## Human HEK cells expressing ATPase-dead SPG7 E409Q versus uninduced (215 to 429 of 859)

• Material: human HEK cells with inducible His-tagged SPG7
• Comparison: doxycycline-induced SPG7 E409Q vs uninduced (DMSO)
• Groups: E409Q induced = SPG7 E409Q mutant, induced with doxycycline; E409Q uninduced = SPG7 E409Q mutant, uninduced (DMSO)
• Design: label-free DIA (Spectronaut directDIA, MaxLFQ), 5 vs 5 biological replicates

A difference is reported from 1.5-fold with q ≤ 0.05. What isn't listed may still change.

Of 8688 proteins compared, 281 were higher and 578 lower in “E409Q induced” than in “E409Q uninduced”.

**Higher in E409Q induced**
gene	fold
RHOB	1.8-fold
SEPSECS	1.8-fold
CDC42EP1	1.8-fold
IAH1	1.8-fold
CHMP4C	1.8-fold
OSBPL7	1.8-fold
TMEM164	1.8-fold
PPP1R3E	1.8-fold
ZNF672	1.8-fold
ARMCX4	1.8-fold
CARMIL2	1.8-fold
ZNF233	1.8-fold
MORC4	1.8-fold
MTCL3	1.8-fold
ARPIN	1.8-fold
TRIM68	1.7-fold
GNPNAT1	1.7-fold
ITFG2	1.7-fold
SERPINB8	1.7-fold
CDK16	1.7-fold
LPIN2	1.7-fold
CUEDC1	1.7-fold
TBCK	1.7-fold
ZNF223	1.7-fold
ADGRG2	1.7-fold
PHYKPL	1.7-fold
EIF5	1.7-fold
CARS1	1.7-fold
N4BP2	1.7-fold
HGSNAT	1.7-fold
YARS1	1.7-fold
ZNF180	1.7-fold
NHSL1	1.7-fold
NOVA2	1.7-fold
PHGDH	1.7-fold
TP53	1.7-fold
ZNF594	1.7-fold
XPC	1.7-fold
NMNAT1	1.7-fold
WARS1	1.7-fold
ZNF420	1.7-fold
ZFP90	1.7-fold
ARHGEF40	1.7-fold
CRMP1	1.7-fold
ZNF568	1.7-fold
SMTN	1.7-fold
LRRC8B	1.7-fold
PARD3B	1.7-fold
EIF4EBP1	1.7-fold
IRF5	1.7-fold
MAN2C1	1.7-fold
FRMPD4	1.7-fold
HOXB9	1.7-fold
STON2	1.7-fold
TAB3	1.7-fold
KCNQ5	1.7-fold
AGA	1.7-fold
TXNRD3	1.7-fold
CUL9	1.6-fold
SRR	1.6-fold
LETM2	1.6-fold
HIRIP3	1.6-fold
NHS	1.6-fold
WTIP	1.6-fold
GARS1	1.6-fold
MID1	1.6-fold
CAPG	1.6-fold
EML2	1.6-fold
GPALPP1	1.6-fold
NEK9	1.6-fold
REEP5	1.6-fold
ARHGAP23	1.6-fold
ZNF451	1.6-fold
PLEKHG4	1.6-fold
RCHY1	1.6-fold
POLI	1.6-fold
BCAT1	1.6-fold
TACC2	1.6-fold
TRIM36	1.6-fold
LIPT2	1.6-fold
ABCD4	1.6-fold
CRYL1	1.6-fold
TBPL1	1.6-fold
RAB36	1.6-fold
RUSF1	1.6-fold
SLC3A2	1.6-fold
ISL2	1.6-fold
LAMTOR2	1.6-fold
GHITM	1.6-fold
CCDC90B	1.6-fold
AJUBA	1.6-fold
ZCCHC3	1.6-fold
PRPF40B	1.6-fold
ZNF264	1.6-fold
PPP1R26	1.6-fold
CPEB1	1.6-fold
GXYLT1	1.6-fold
FAM169A	1.6-fold
ZNF70	1.6-fold
PSEN2	1.6-fold
POLR2M	1.6-fold
CLGN	1.6-fold
ANO5	1.6-fold
ZNF768	1.6-fold
RAB9A	1.6-fold
RHBDD1	1.6-fold
BFAR	1.6-fold

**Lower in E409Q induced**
gene_name	fold
FGFR1	2.3-fold
ZRANB1	2.3-fold
PLAT	2.3-fold
CCND2	2.3-fold
MICU1	2.3-fold
TNIP2	2.3-fold
MRPL38	2.3-fold
SEMA3C	2.3-fold
MED13L	2.3-fold
PTOV1	2.3-fold
FBXW5	2.3-fold
LNX1	2.3-fold
RTN4R	2.3-fold
METTL15	2.3-fold
SEC14L1	2.3-fold
DIXDC1	2.3-fold
USP6NL	2.2-fold
FZD8	2.2-fold
MORF4L1	2.2-fold
MRPS5	2.2-fold
CEP76	2.2-fold
ABHD8	2.2-fold
HIPK1	2.2-fold
BNIP3	2.2-fold
RGS3	2.2-fold
NEU1	2.2-fold
HLA-DRB1	2.2-fold
GRN	2.2-fold
PHLDA2	2.2-fold
EXPH5	2.2-fold
ADGRL1	2.2-fold
LRP10	2.2-fold
PIK3R3	2.2-fold
METTL17	2.2-fold
MRPL4	2.2-fold
NECTIN1	2.1-fold
MRPL18	2.1-fold
KLHL21	2.1-fold
CDK4	2.1-fold
LIFR	2.1-fold
MRPL23	2.1-fold
SSBP2	2.1-fold
KLHL13	2.1-fold
ZNF823	2.1-fold
F3	2.1-fold
MYORG	2.1-fold
MRPL41	2.1-fold
RPL34	2.1-fold
SSNA1	2.1-fold
TIMP1	2.1-fold
SLC2A12	2.1-fold
ZYG11A	2.1-fold
MRPL39	2.1-fold
FGD6	2.1-fold
MFGE8	2.1-fold
IL6ST	2.1-fold
P3H2	2.1-fold
S100A10	2-fold
SEMA6A	2-fold
LRFN3	2-fold
ZCCHC2	2-fold
MRPS7	2-fold
FRMD6	2-fold
MRPL43	2-fold
UQCC6	2-fold
RAB40B	2-fold
DNAJC12	2-fold
LYRM4	2-fold
NDUFB11	2-fold
MRPL20	2-fold
ANKRD52	2-fold
SIL1	2-fold
NPTX1	2-fold
MPV17L2	2-fold
RNF4	2-fold
RPUSD3	2-fold
HLA-E	2-fold
HOXA13	2-fold
TMEM98	2-fold
FGFR3	2-fold
STEAP1	2-fold
PDK2	2-fold
GSTA4	2-fold
CCDC127	2-fold
REEP1	2-fold
BTBD2	2-fold
FPGS	2-fold
ASXL3	2-fold
GAS8	2-fold
NID1	2-fold
COX16	2-fold
IDI1	2-fold
MRPS23	2-fold
NR1D2	1.9-fold
PDP2	1.9-fold
SEMA7A	1.9-fold
PCDH7	1.9-fold
EFHD1	1.9-fold
MMACHC	1.9-fold
PIM2	1.9-fold
TNRC6A	1.9-fold
TIMM17A	1.9-fold
MRPS18A	1.9-fold
ISCA1	1.9-fold
KLHDC2	1.9-fold
MRPL44	1.9-fold
COA7	1.9-fold
TNS2	1.9-fold